**Probable acyl-activating enzyme 5, peroxisomal (AAE5), Arabidopsis thaliana**

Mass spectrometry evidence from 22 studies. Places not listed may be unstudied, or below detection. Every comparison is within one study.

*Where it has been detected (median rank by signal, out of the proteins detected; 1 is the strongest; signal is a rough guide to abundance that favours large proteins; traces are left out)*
* seed [no. 1400 of 7800 (1 study)]
* leaf epidermis (Arabidopsis thaliana with Fusarium graminearum) [no. 1600 of 3600 (1 study)]
* seedling [no. 2400 of 6000 (6 studies, 1300 to 3500)]
* whole plant [no. 2500 of 4600 (3 studies, 2000 to 3200)]
* root [no. 2900 of 5700 (6 studies, 1200 to 5200)]
* shoot [no. 3100 of 6000 (3 studies, 1500 to 3700)]

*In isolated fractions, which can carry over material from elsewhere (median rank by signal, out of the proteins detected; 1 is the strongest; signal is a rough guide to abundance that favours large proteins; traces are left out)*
* seed, polysomes [no. 370 of 5300 (1 study)]
* seed, monosomes [no. 920 of 6300 (1 study)]

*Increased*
* pNHP1 line vs wild type [leaves of 28-day-old Arabidopsis thaliana plants]: 2.5-fold (n=3)
* pNHP2 line vs wild type [leaves of 28-day-old Arabidopsis thaliana plants]: 2.4-fold (n=3)
* var1-1 mutant vs wild type, under cold stress at 12 °C [whole Arabidopsis thaliana plants]: 3.4-fold (n=3)
* carbon starvation vs control with carbon [Arabidopsis thaliana Col-0 plants]: 9.3-fold (n=4)
* carbon starvation vs control with carbon, in atg7 knockout [Arabidopsis thaliana plants]: 3.2-fold (n=4)
* carbon starvation vs control with carbon, in atg8 nine-gene mutant [Arabidopsis thaliana plants]: 1.7-fold (n=4)

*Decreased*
* nitrogen starvation vs control with nitrogen [Arabidopsis thaliana Col-0 plants]: 1.9-fold (n=4)

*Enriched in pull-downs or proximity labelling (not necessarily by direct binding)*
* GFP-FREE1 pull-down vs GFP alone [anti-GFP pull-downs from Arabidopsis thaliana seedlings]: quantified only in GFP-FREE1 (n=3)
* RGA-TurboID pull-down vs GFP-TurboID control [streptavidin pull-downs from Arabidopsis thaliana seedlings expressing RGA-TurboID vs streptavidin pull-downs from Arabidopsis thaliana seedlings expressing GFP-TurboID]: quantified only in RGA-TurboID (n=3)
* TurboID-ROP6 pull-down vs TurboID-YFP alone, both mock-treated [streptavidin pull-downs from 7-day-old Arabidopsis thaliana seedlings expressing TurboID-Venus-ROP6 vs streptavidin pull-downs from 7-day-old Arabidopsis thaliana seedlings expressing TurboID-YFP]: 6.8-fold (n=3)